ARMCX2 (Armadillo repeat-containing X-linked protein 2) in Homo sapiens

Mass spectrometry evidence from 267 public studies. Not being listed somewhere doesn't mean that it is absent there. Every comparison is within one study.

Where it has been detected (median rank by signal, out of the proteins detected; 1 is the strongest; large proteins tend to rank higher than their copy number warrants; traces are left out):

valve interstitial cells	rank 1000 of 7600 (1 study)
osteoblasts	rank 1100 of 7100 (1 study)
germinal vesicle oocytes	rank 1100 of 6000 (1 study)
2-cell embryo	rank 1100 of 6100 (1 study)
iPSC-derived endothelial cells	rank 1200 of 6700 (1 study)
skeletal muscle myotubes	rank 1000 of 3400 (2 studies, 740 to 1300)
embryonic stem cells	rank 1500 of 7200 (5 studies, 1400 to 3900)
pancreatic neuroendocrine neoplasm	rank 1700 of 7000 (1 study)
bone marrow mesenchymal stem cells	rank 1800 of 7100 (1 study)
cardiac fibroblasts	rank 1300 of 3900 (1 study)
anterior lens capsule	rank 1600 of 5500 (1 study)
mesenchymal stem cells	rank 1900 of 6800 (3 studies, 1300 to 2400)
1BR3-hTERT cells	rank 2100 of 7400 (1 study)
interventricular septum	rank 1800 of 5400 (1 study)
cardiac microtissues	rank 1300 of 2800 (1 study)
iPS cells	rank 2100 of 7100 (2 studies, 1700 to 2500)
induced pluripotent stem cells	rank 2200 of 7700 (14 studies, middle half 1800 to 2900)
pancreatic cancer cells	rank 1600 of 4000 (1 study)
glioblastoma cells	rank 2200 of 6900 (2 studies, 2000 to 2300)
myotubes	rank 1600 of 3700 (2 studies, 1500 to 1700)
articular chondrocytes	rank 2300 of 7200 (1 study)
iPSC-derived astrocytes	rank 2200 of 6800 (4 studies, 1600 to 4600)
heart left ventricle	rank 2200 of 6800 (2 studies, 2000 to 2400)
cartilage chondrocytes	rank 1500 of 3100 (1 study)
proximal tubular epithelial cells	rank 2200 of 6400 (1 study)
iPSC-derived cardioids	rank 1800 of 4600 (1 study)
TIG-3 cells	rank 2300 of 6700 (1 study)
midbrain organoids	rank 2200 of 6300 (1 study)
iPSC-derived cardiomyocytes	rank 2200 of 6100 (6 studies, 1000 to 4000)
stem cell-derived cerebral organoids	rank 2100 of 5600 (1 study)
LM2 cells	rank 2500 of 7400 (1 study)
synovial fibroblasts	rank 2200 of 6000 (1 study)
skin tumor	rank 2300 of 6500 (1 study)
dermal microvascular endothelial cells	rank 2300 of 6500 (1 study)
astrocytes	rank 2000 of 4800 (2 studies, 1900 to 2100)
cardiac organoids	rank 2200 of 5200 (2 studies, 1400 to 2900)
HFFF-TERT fibroblasts (Homo sapiens with human cytomegalovirus)	rank 2600 of 7300 (1 study)
astrocytes (Homo sapiens with Human immunodeficiency virus 1 with Severe acute respiratory syndrome coronavirus 2)	rank 2300 of 5600 (1 study)
glioblastoma primary cells	rank 1700 of 3200 (1 study)
induced hepatocytes	rank 2400 of 5900 (1 study)
left ventricle	rank 2200 of 5000 (5 studies, 1200 to 2700)
right atrium	rank 2300 of 5200 (2 studies, 2200 to 2300)
astrocytes (Homo sapiens with Severe acute respiratory syndrome coronavirus 2)	rank 2300 of 5600 (1 study)
SaOS-2 cells	rank 2600 of 7000 (1 study)
HFF-1 cells	rank 2700 of 7200 (2 studies, 2100 to 3200)
left ventricle myocardium	rank 1600 of 2700 (1 study)
renal proximal tubular epithelial cells (Homo sapiens with BK polyomavirus)	rank 2600 of 6400 (1 study)
renal proximal tubular epithelial cells	rank 2600 of 6400 (1 study)
TT cells	rank 2900 of 8100 (1 study)
fibroblasts (Homo sapiens with Human betaherpesvirus 5)	rank 2700 of 6900 (1 study)
iPSC-derived cardiac cells	rank 2700 of 6800 (1 study)
glioblastoma stem cells	rank 1800 of 2900 (2 studies, 1200 to 2300)
bone marrow mesenchymal stromal cells	rank 2300 of 4800 (2 studies, 2300 to 2400)
dermal fibroblasts	rank 2600 of 5800 (6 studies, 2000 to 3600)
left atrium	rank 2500 of 5300 (1 study)
kidney tubulointerstitium	rank 2800 of 6800 (1 study)
dermal lymphatic endothelial cells	rank 2300 of 4600 (1 study)
iPSC-derived neurons	rank 2900 of 6900 (5 studies, 2000 to 3900)
induced neurons	rank 3000 of 7600 (3 studies, 2700 to 3700)
RH36 cells	rank 2300 of 4300 (1 study)
pancreatic islets	rank 2500 of 5200 (2 studies, 2400 to 2700)
fibroblasts (Homo sapiens with Murine respirovirus)	rank 3000 of 7300 (1 study)
HEK293 Flp-In cells	rank 3300 of 8400 (1 study)
iPSC-derived cardiomyocyte differentiation culture	rank 2300 of 4400 (1 study)
spleen	rank 2000 of 3200 (1 study)
hepatic stellate cells	rank 2900 of 6400 (1 study)
osteosarcoma cells	rank 3000 of 7100 (1 study)
fibroblasts	rank 3000 of 6800 (3 studies, 2700 to 3100)
H9 embryonic stem cells	rank 2400 of 4600 (1 study)
giant cell tumor of bone cells	rank 3000 of 7000 (1 study)
kidney cortex	rank 2900 of 6200 (1 study)
retinal pigment epithelium	rank 3100 of 7100 (1 study)
LPS141 cells	rank 3400 of 8200 (1 study)
myocardium	rank 2900 of 6000 (1 study)
skin fibroblasts	rank 2500 of 4500 (5 studies, 1700 to 3500)
HFFF2 cells	rank 3100 of 6700 (1 study)
HFFF-TERT fibroblasts	rank 3100 of 6900 (2 studies, 2400 to 3900)
hippocampal graft (Homo sapiens with Mus musculus)	rank 3300 of 7600 (1 study)
pancreas	rank 3000 of 6200 (3 studies, 2300 to 4100)
neurons	rank 2900 of 5800 (1 study)
soleus muscle	rank 2900 of 5800 (1 study)
blastocyst	rank 2900 of 5800 (1 study)
HUVEC	rank 3100 of 6500 (5 studies, 1800 to 4500)
endometrium	rank 2400 of 4000 (1 study)
CD34+ hematopoietic stem/progenitor cells	rank 3200 of 7000 (1 study)
iPSC-derived astrocytes (Homo sapiens with JC polyomavirus)	rank 3400 of 7600 (1 study)
BT-549 cells	rank 3200 of 7000 (1 study)
T-ALL cells	rank 3400 of 7500 (1 study)
HFFF-TERT fibroblasts (Homo sapiens with Vaccinia virus)	rank 3300 of 6900 (2 studies, 2600 to 4000)
endothelial colony forming cells	rank 3600 of 8300 (1 study)
iPSC-derived cortical neurons	rank 2900 of 5500 (2 studies, 1600 to 4100)
fibroblasts (Homo sapiens with human cytomegalovirus)	rank 3200 of 6600 (1 study)
MCF7 cells	rank 3400 of 7300 (4 studies, 2200 to 3700)
Mast97 cells	rank 3700 of 8700 (1 study)
breast tumor	rank 3000 of 5700 (2 studies, 2900 to 3000)
hTERT RPE-1 cells	rank 3300 of 7100 (1 study)
dental pulp stem cells	rank 2600 of 4400 (1 study)
SH-SY5Y cells	rank 3700 of 8700 (7 studies, 2200 to 5100)
right atrial appendage	rank 2500 of 3900 (1 study)
myoblasts	rank 2300 of 3400 (1 study)
mesangial cells	rank 3300 of 6800 (1 study)
tumor	rank 3200 of 6200 (1 study)
ChiPS4 cells	rank 2500 of 3900 (1 study)
SK-MEL-28 cells	rank 4200 of 11000 (1 study)
paraganglioma	rank 2400 of 3500 (1 study)
MRC-5 cells (Homo sapiens with Simian adenovirus Y25 with Severe acute respiratory syndrome coronavirus 2)	rank 3100 of 5900 (1 study)
kidney tubular epithelial cells	rank 3900 of 9200 (1 study)
placenta barrier model	rank 3400 of 7000 (1 study)
embryoid bodies	rank 3500 of 7200 (1 study)
coronary artery smooth muscle cells	rank 2600 of 3800 (1 study)
NB1 cells	rank 3800 of 8300 (2 studies, 3300 to 4200)
lentoid bodies	rank 3900 of 8700 (1 study)
heart	rank 2700 of 4300 (2 studies, 2600 to 2800)
U2OS cells	rank 3600 of 7400 (7 studies, 1800 to 4400)
brain	rank 3300 of 6300 (1 study)
prefrontal cortex	rank 3900 of 8500 (1 study)
MIA PaCa-2 cells	rank 3300 of 6100 (2 studies, 2700 to 3900)
MRC-5 cells	rank 3200 of 5900 (1 study)
iPSC-derived neural cells	rank 3800 of 8300 (1 study)
ERα-CALUX cells	rank 2900 of 4700 (1 study)
diffuse intrinsic pontine glioma cells	rank 2600 of 3800 (1 study)
cerebral organoids	rank 3500 of 6800 (5 studies, 2200 to 4400)
liver sinusoidal endothelial cells	rank 3600 of 6800 (1 study)
double-positive cells	rank 3300 of 5800 (1 study)
pancreatic tumor	rank 3900 of 8200 (2 studies, 3600 to 4300)
medulloblastoma	rank 4000 of 8200 (1 study)
blood outgrowth endothelial cells	rank 4100 of 8300 (1 study)
medulloblastoma tumor	rank 4100 of 8300 (1 study)
PEO1 cells	rank 3600 of 6300 (1 study)
MAST109 cells	rank 4200 of 8700 (1 study)
testis	rank 3500 of 5700 (1 study)
cortical organoids	rank 3200 of 4900 (3 studies, 2600 to 3700)
synovial membrane	rank 3900 of 7000 (1 study)
ARPE-19 cells	rank 4300 of 8300 (1 study)
LGG275 astrocytoma cells	rank 3400 of 5300 (1 study)
HEK293 cells	rank 4100 of 7700 (3 studies, 3800 to 5500)
SK-MEL-147 cells	rank 4200 of 8000 (1 study)
HFF-1 cells (Homo sapiens with Human betaherpesvirus 5)	rank 3400 of 5100 (1 study)
iPSC-derived dopaminergic neurons	rank 4500 of 8800 (1 study)
T47D cells	rank 3900 of 6900 (1 study)
MDA-MB-231 cells	rank 4000 of 7000 (7 studies, 2000 to 5100)
kidney endothelial cells	rank 4400 of 8500 (1 study)
DAOY cells	rank 4100 of 7000 (1 study)
adrenal gland	rank 4000 of 6900 (2 studies, 3500 to 4600)
neural progenitor cells	rank 4000 of 6700 (2 studies, 3400 to 4600)
ovarian tumor	rank 4400 of 8100 (2 studies, 4300 to 4500)
DKFZ-BT66 cells	rank 3700 of 5700 (1 study)
HFFF2 cells (Homo sapiens with Human betaherpesvirus 5)	rank 4100 of 6800 (1 study)
cancer cell lines	rank 4200 of 7300 (1 study)
cardiac endothelial cells	rank 4500 of 8400 (1 study)
glioma stem cells	rank 4200 of 7000 (3 studies, 2300 to 5700)
KCNR cells	rank 4700 of 8700 (1 study)
iPSC-derived myoblasts	rank 3800 of 5700 (1 study)
SK-MEL-2 cells	rank 4500 of 8000 (1 study)
iPSC-derived retinal pigment epithelium	rank 4400 of 7600 (1 study)
aortic endothelial cells	rank 4700 of 8600 (1 study)
trophectoderm-like cells	rank 4700 of 8600 (1 study)
iPSC-derived midbrain dopaminergic neurons	rank 4200 of 6800 (2 studies, 3900 to 4500)
exocrine pancreas	rank 3900 of 5800 (2 studies, 3200 to 4700)
foreskin fibroblasts	rank 4400 of 7200 (1 study)
MCF7 and T47D cells	rank 4500 of 7400 (1 study)
liver endothelial cells	rank 4800 of 8400 (1 study)
U-87 MG cells	rank 4700 of 7900 (2 studies, 4400 to 5000)
BJ-5ta cells	rank 4200 of 6400 (1 study)
lung endothelial cells	rank 4900 of 8500 (1 study)
iPSC-derived neuronal cells	rank 4900 of 7600 (1 study)
SU.86.86 cells	rank 5000 of 7900 (1 study)
OV231 cells	rank 4800 of 7200 (1 study)
white matter	rank 4700 of 6900 (1 study)
lung	rank 5600 of 9800 (2 studies, 4800 to 6400)
cholangiocytes	rank 4900 of 7500 (1 study)
brain endothelial cells	rank 5300 of 8500 (1 study)
HFFF-TERT fibroblasts (Homo sapiens with Human betaherpesvirus 5)	rank 5200 of 7800 (1 study)
CD4+ T cells	rank 5200 of 7700 (1 study)
NCI-H1975 cells	rank 5500 of 7900 (1 study)
mammary xenograft tumor (Homo sapiens with Mus musculus)	rank 5600 of 8100 (1 study)
SEM cells	rank 5700 of 8100 (1 study)
HCT116 cells	rank 6600 of 11000 (1 study)
colorectal tumor	rank 6400 of 10000 (1 study)
1321N1 cells	rank 6600 of 11000 (1 study)
Merkel cell carcinoma xenograft tumor (Homo sapiens with Mus musculus)	rank 6700 of 11000 (1 study)

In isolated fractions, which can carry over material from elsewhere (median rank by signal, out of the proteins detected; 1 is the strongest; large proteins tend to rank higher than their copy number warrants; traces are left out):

SH-SY5Y cells, mitochondria	rank 430 of 3000 (1 study)
foreskin fibroblasts, nucleus	rank 1100 of 4500 (1 study)
RPE1 cells, chromatin	rank 1200 of 4600 (1 study)
fibroblasts, organelles	rank 1700 of 6700 (1 study)
fibroblasts, organelles (Homo sapiens with Murine respirovirus)	rank 1800 of 6700 (1 study)

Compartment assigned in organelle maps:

mitochondrion	NCI-H1975 cells, NCI-H2009 cells, Flp-In 293 cells, U2OS cells, SGBS adipocytes, iNeurons

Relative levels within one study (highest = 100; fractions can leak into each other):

soft tissue cancer cell lines 100, pleura cancer cell lines 85, central nervous system cancer cell lines 72, bone cancer cell lines 61, down to haematopoietic and lymphoid cancer cell lines 9
MCF7 cells 100, BT-549 cells 84, HCC1569 cells 58, HCC1187 cells 31, down to HCC1954 cells 24
HCC38 cells 100, MCF7 cells 79, T47D cells 70, CAL-51 cells 48, down to SUM149PT cells 25
HCC2157 cells 100, MDA-MB-453 cells 52, MDA-MB-231 cells 42, BT-549 cells 27, down to HCC1599 cells 15
induced pluripotent stem cells 100, embryoid bodies 61, foreskin fibroblasts 41
induced pluripotent stem cells 100, HT-29 cells 8, RKO cells 6
embryonic stem cells 100, embryoid bodies 51, foreskin fibroblasts 48
SEM cells 100, RPMI-8402 cells 96, MOLT-13 cells 70, COG-LL-356h cells 69, down to MOLT-4 cells 6
TT cells 100, SU.86.86 cells 23
induced pluripotent stem cells 100, iPSC-derived endothelial cells 98, HUVEC 19
SK-N-AS cells 100
U2OS cells 100, RPE1 cells 98, HEK293T cells 6, HCT116 cells 2
LPS141 cells 100, MCF7 cells 84, SK-MEL-147 cells 59, SK-MEL-2 cells 52, down to BLM cells 25

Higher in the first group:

adrenal gland tissue from children; adrenocortical tumour vs normal adrenal tissue: 1.8-fold (n=32)
primary B cells isolated from human peripheral blood and cultured; EBV infection (2 days) vs uninfected: 1.5-fold (n=3)
human HFFF-TERT fibroblasts; MG132 (from 2 h after infection) vs no MG132, in vaccinia virus infection at 12 h: 1.3-fold (n=3)
NP-40-soluble fraction of human IMR90 lung fibroblasts; replicative senescent vs proliferative: 2.4-fold (n=4)
human iPSC-derived cardiomyocytes; day 60 vs day 5 of maturation, wild type: 4.4-fold (n=3)
human iPSC-derived cardiomyocytes; day 60 vs day 5 of maturation, cTnC D65A mutant: 2.6-fold (n=3)
human induced pluripotent stem cells differentiated into keratinocytes in culture; passage 0 vs day 17 of differentiation: 1.8-fold (n=5)
human NGN3-inducible iPSC-derived neurons (NGN3m line) differentiated in culture; day 5 vs day 3 of doxycycline-induced NGN3 differentiation: 1.9-fold (n=3)
human Ff-I01 iPSCs differentiated into hepatocyte-like cells in 2D culture; day 17 of differentiation vs day 0 iPSCs: 1.6-fold (n=2)
immortalized human KM155C25 skeletal muscle satellite cells; differentiation day 2 (48 h) vs proliferating myoblasts (day -1): 1.4-fold (n=3)
immortalized human KM155C25 skeletal muscle satellite cells; differentiation day 3 (72 h) vs proliferating myoblasts (day -1): 1.4-fold (n=3)
immortalized human KM155C25 skeletal muscle satellite cells; differentiation day 4 (96 h) vs proliferating myoblasts (day -1): 1.4-fold (n=3)
human MDA-MB-231 breast cancer cells; palbociclib (7 days) vs DMSO, in serum-containing medium: 1.5-fold (n=2)
human MDA-MB-231 breast cancer cells; palbociclib (7 days) vs DMSO, serum-free medium for the last 24 h: 1.5-fold (n=3)
human OCI-Ly18 diffuse large B cell lymphoma cells; DOT1L inhibitor plus EZH2 inhibitor vs DMSO: 2.4-fold (n=4)
human pancreatic ductal adenocarcinoma cells; JWJ-01-306 (5 days) vs DMSO: 1.5-fold (n=3)
human RD embryonal rhabdomyosarcoma cells; STAU1 knockdown vs control: 3.7-fold (n=3)
primary human retinal endothelial cells; miR-143 mimic vs scrambled control miRNA: 1.7-fold (n=4)
human SH-SY5Y neuroblastoma cells; differentiated vs undifferentiated, wild type: 2.3-fold (n=3)
human SH-SY5Y neuroblastoma cells; retinoic acid in 10% FBS for 6 days vs undifferentiated: 6-fold (n=3)
human SH-SY5Y neuroblastoma cells; retinoic acid then retinoic acid plus TPA in 10% FBS for 6 days vs undifferentiated: 2.9-fold (n=3)
human SH-SY5Y neuroblastoma cells; retinoic acid in 3% FBS for 6 days vs undifferentiated: 4.4-fold (n=3)
human SH-SY5Y neuroblastoma cells; differentiation for 10 days vs undifferentiated, wild type: 1.6-fold (n=3)

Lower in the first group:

primary human brain astrocytes cultured from healthy cortical tissue; SARS-CoV-2 infection vs mock: 1.4-fold (n=3)
surgically resected breast tissue from patients with triple-negative breast cancer; triple-negative breast tumor vs matched adjacent non-tumor tissue: 1.5-fold (n=9)
human cerebral organoids derived from stem cells; day 25 vs day 0 of differentiation: 1.6-fold (n=4)
human cerebral organoids derived from stem cells; day 43 vs day 0 of differentiation: 2.1-fold (n=4)
human cerebral organoids derived from stem cells; day 70 vs day 0 of differentiation: 1.9-fold (n=4)
human cerebral organoids derived from stem cells; day 120 vs day 0 of differentiation: 1.7-fold (n=4)
10-week cortical organoids differentiated from human induced pluripotent stem cells vs human induced pluripotent stem cells (UCLiOO017-A-1 line); cortical organoids (IDMA medium) vs undifferentiated iPSCs: 4-fold (n=3)
10-week cortical organoids differentiated from human induced pluripotent stem cells vs human induced pluripotent stem cells (UCLiOO017-A-1 line); cortical organoids (BrainPhys medium) vs undifferentiated iPSCs: 4.4-fold (n=3)
cultured human cells; FBL knockdown vs scrambled control, 48 h: 1.4-fold (n=3)
cultured human cells; FBL knockdown vs scrambled control, 96 h: 1.5-fold (n=3)
embryoid bodies differentiated from human hi12 iPSCs vs human hi12 induced pluripotent stem cells; embryoid bodies vs iPSCs: 1.7-fold (n=3)
embryoid bodies differentiated from human H9 embryonic stem cells vs human H9 embryonic stem cells; embryoid body differentiation vs undifferentiated stem cells: 1.8-fold (n=3)
embryoid bodies differentiated from human HS980 embryonic stem cells vs human HS980 embryonic stem cells; embryoid body differentiation vs undifferentiated stem cells: 2-fold (n=3)
microdissected parenchymal regions of pancreas from pancreatic ductal adenocarcinoma patients; neoplastic parenchyma vs histologically healthy acinar parenchyma: 3.1-fold (n=9)
mitochondria isolated from human HEK293 cells; GTPBP8 knockout vs wild type: 1.9-fold (n=3)
human induced pluripotent stem cells undergoing hepatogenic differentiation; day 12 of hepatogenic differentiation vs day 0 undifferentiated: 2.9-fold (n=4)
human HFFF-TERT fibroblasts; vaccinia virus 18 h vs 18 h mock: 1.3-fold (n=3)
human HMC3 microglial cells; narciclasine (24 h) vs DMSO: 2.1-fold (n=3)
induced hepatocytes differentiated from human iPSCs in culture vs human induced pluripotent stem cells; induced hepatocytes vs iPSCs, both control: 2.4-fold (n=5)
H9 human embryonic stem cells differentiating into induced neurons by NGN2 induction; day 1 vs day 0 of neuronal differentiation: 1.7-fold (n=2)
H9 human embryonic stem cells differentiating into induced neurons by NGN2 induction; day 2 vs day 0 of neuronal differentiation: 3.3-fold (n=2)
H9 human embryonic stem cells differentiating into induced neurons by NGN2 induction; day 4 vs day 0 of neuronal differentiation: 4.8-fold (n=2)
H9 human embryonic stem cells differentiating into induced neurons by NGN2 induction; day 6 vs day 0 of neuronal differentiation: 5.3-fold (n=2); this study has 3 more such comparisons
human iPSC-derived NGN2-induced glial-free excitatory neurons (igNeurons) differentiated from iPSCs; 9 days of differentiation vs undifferentiated iPSCs: 1.6-fold (n=3)
human iPSC-derived cells carrying doxycycline-inducible NGN2, cultured feeder-free; day 7 of neuronal induction vs undifferentiated iPSCs: 1.6-fold (n=3)
human iPSC-derived cells carrying doxycycline-inducible NGN2, cultured feeder-free; day 14 of neuronal induction vs undifferentiated iPSCs: 1.5-fold (n=3)
human KOLF2.1J iPSCs differentiated into neurons in culture; day 3 of neuronal differentiation vs undifferentiated iPSCs: 4.5-fold (n=5)
human KOLF2.1J iPSCs differentiated into neurons in culture; day 7 of neuronal differentiation vs undifferentiated iPSCs: 3-fold (n=5)
human KOLF2.1J iPSCs differentiated into neurons in culture; day 10 of neuronal differentiation vs undifferentiated iPSCs: 2.7-fold (n=5)
human KOLF2.1J iPSCs differentiated into neurons in culture; day 14 of neuronal differentiation vs undifferentiated iPSCs: 2.3-fold (n=5); this study has 2 more such comparisons
human NGN3-inducible iPSC-derived neurons (NGN3m line) differentiated in culture; day 3 vs day 0 of doxycycline-induced NGN3 differentiation: 3.2-fold (n=3)
human NGN3-inducible iPSC-derived neurons (NGN3m line) differentiated in culture; day 5 vs day 0 of doxycycline-induced NGN3 differentiation: 1.7-fold (n=3)
human Ff-I01 iPSCs differentiated into hepatocyte-like cells in 2D culture; day 4 of differentiation vs day 0 iPSCs: 1.9-fold (n=2)
fresh-frozen tumour tissue from patients with liver or bile duct cancers; hepatocellular carcinoma vs intrahepatic cholangiocarcinoma on normal liver: 14-fold (n=6)
human MCF7 breast cancer cells; long-term estrogen-deprived (LTED) vs parental, both serum-starved and unstimulated: quantified only in parental 0 min (n=3)
human MCF7 breast cancer cells; tamoxifen-resistant (TAMR) vs parental, both serum-starved and unstimulated: 25-fold (n=3)
human MCF7 breast cancer cells; long-term estrogen deprivation vs parental regular medium: 3.5-fold (n=3)
laser-microdissected cells from formalin-fixed prostate tissue of a patient with signet ring cell carcinoma; signet ring carcinoma cells vs non-cancerous epithelial cells: 4.3-fold (n=3)
in vitro differentiated human SGBS adipocytes; rosiglitazone vs DMSO (8 days): 1.5-fold (n=3)
human pluripotent stem cells differentiating into cerebral organoids; 4 days vs 0 min of differentiation: 1.4-fold (n=4)
human pluripotent stem cells differentiating into cerebral organoids; 8 days vs 0 min of differentiation: 1.6-fold (n=4)
human U-2 OS osteosarcoma cells; CPSF6 knockdown vs non-silencing control, both at 32 °C: quantified only in control 32 °C (n=4)

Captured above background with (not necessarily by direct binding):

anti-GFP nanobody pull-downs from nuclear extracts of human U2OS cells; YFP-PML pull-down vs wild-type control pull-down, both untreated: 4.2-fold (n=4)
anti-GFP nanobody pull-downs from nuclear extracts of human U2OS cells; YFP-PML pull-down vs wild-type control pull-down, both treated with 1 uM arsenic for 2 h: 3.9-fold (n=4)
APEX2 proximity-labelling streptavidin pull-downs from human U2OS Flp-In T-REx cells expressing mitochondria-anchored FRB-FIS1; APEX2-ULK1 wild type vs APEX2 alone, both tethered to mitochondria: quantified only in ULK1 wild-type (n=3)
APEX2 proximity-labelling streptavidin pull-downs from human U2OS Flp-In T-REx cells expressing mitochondria-anchored FRB-FIS1; APEX2-ULK1-K46I vs APEX2 alone, both tethered to mitochondria: quantified only in ULK1 K46I (n=3)

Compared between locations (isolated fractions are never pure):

Homo sapiens; fibroblasts vs iPSCs: 2.4-fold lower (n=3)
Homo sapiens; foreskin fibroblasts vs H9 embryonic stem cells: 1.6-fold lower (n=3)
Homo sapiens; foreskin fibroblasts vs HS980 embryonic stem cells: 2.1-fold lower (n=3)
Homo sapiens foreskin fibroblasts; nuclear vs cytoplasmic fraction, mock-infected: 5.2-fold higher (n=3)
Homo sapiens; hepatic stellate cells vs hepatocytes: quantified only in Stellate cells (n=3)
Homo sapiens; HT-29 cells vs iPSCs: 13-fold lower (n=3)
Homo sapiens; HUVECs vs iPSCs: 5.2-fold lower (n=3)
Homo sapiens; hSYN1::dTomato+ neurons vs SOX2::EGFP+ progenitors at day 60: 1.3-fold higher (n=3)
Homo sapiens; hSYN1::dTomato+ neurons vs SOX2::EGFP+ progenitors at day 90: 1.6-fold higher (n=3)
Homo sapiens; hSYN1::dTomato+ neurons vs SOX2::EGFP+ progenitors at day 120: 1.5-fold higher (n=3)
Homo sapiens; islets vs exocrine tissue, non-pregnant: 2.6-fold higher (n=6)
Homo sapiens; RKO cells vs iPSCs: 17-fold lower (n=3)

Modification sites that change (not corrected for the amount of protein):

S70 phosphorylation (Q7L311): human RPE-1 retinal pigment epithelial cells; kinase-dead DYRK1A(K188R)-SFB vs wild-type DYRK1A-SFB overexpression: 1.9-fold lower (n=4)
S70 phosphorylation (Q7L311): human pluripotent stem cells differentiating into cerebral organoids; 4 days vs 0 min of differentiation: 1.6-fold lower (n=4)
S70 phosphorylation (Q7L311): human pluripotent stem cells differentiating into cerebral organoids; 8 days vs 0 min of differentiation: 2-fold lower (n=4)
T225 phosphorylation (Q7L311): human ML-1 cells; 10% serum (10 min) vs untreated: 3.8-fold higher (n=4)
T265 phosphorylation (Q7L311): human pluripotent stem cells differentiating into cerebral organoids; 8 days vs 0 min of differentiation: 2.3-fold lower (n=4)
T62 phosphorylation (Q7L311): human cardiac myocytes (HCM) in culture; 10% serum (10 min) vs untreated: 2.1-fold lower (n=4)
T62 phosphorylation (Q7L311): human ML-1 cells; 10% serum (10 min) vs untreated: 100-fold lower (n=4)
T73 phosphorylation (Q7L311): human cardiac myocytes (HCM) in culture; 10% serum (10 min) vs untreated: 2.1-fold higher (n=4)
T73 phosphorylation (Q7L311): human ML-1 cells; 10% serum (10 min) vs untreated: 1.5-fold higher (n=4)